# smc-4, Structural maintenance of chromosomes protein 4, Caenorhabditis elegans

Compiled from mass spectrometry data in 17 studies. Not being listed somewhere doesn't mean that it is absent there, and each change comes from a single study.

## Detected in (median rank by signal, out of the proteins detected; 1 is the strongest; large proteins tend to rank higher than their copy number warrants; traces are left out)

* whole animal; no. 1400 of 5000 (3 studies, 1100 to 2600)
* young adult; no. 1500 of 5200 (2 studies, 670 to 2400)
* embryo; no. 980 of 1900 (1 study)
* gonad; no. 1400 of 2500 (1 study)
* whole organism; no. 2100 of 4500 (5 studies, 210 to 3300)
* whole body; no. 3200 of 5700 (2 studies, 2600 to 3800)
* L4 larva; no. 4100 of 6000 (1 study)

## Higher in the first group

* adult day 10 vs adult day 1 — single whole adult Caenorhabditis elegans worms — quantified only in Day 10 (n=10)
* day 6 vs day 0, wild type — insoluble protein aggregates from Caenorhabditis elegans — 1.9x (n=3)
* cisplatin (300 ug/ml, 6 h) vs untreated, in sek-1 mutants — 1-day-old adult Caenorhabditis elegans sek-1 mutant worms — 1.3x (n=4)

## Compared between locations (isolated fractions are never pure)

* gonad vs intestine, tissue pooled from five worms — Caenorhabditis elegans — quantified only in gonad, 5 worms (n=4)